Tb927.9.10010 (chaperone protein DnaJ, putative) in Trypanosoma brucei

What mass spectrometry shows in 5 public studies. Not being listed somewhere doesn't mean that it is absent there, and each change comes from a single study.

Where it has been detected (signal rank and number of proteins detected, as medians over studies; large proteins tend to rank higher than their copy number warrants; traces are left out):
bloodstream form | no. 460 of 3900 (1 study)
cultured cells | no. 1100 of 3700 (4 studies, 620 to 1700)

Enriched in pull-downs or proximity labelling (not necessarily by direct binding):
CARP3-BirA* proximity labelling vs control — streptavidin pull-downs from Trypanosoma brucei bloodstream forms — 2.2× (n=3)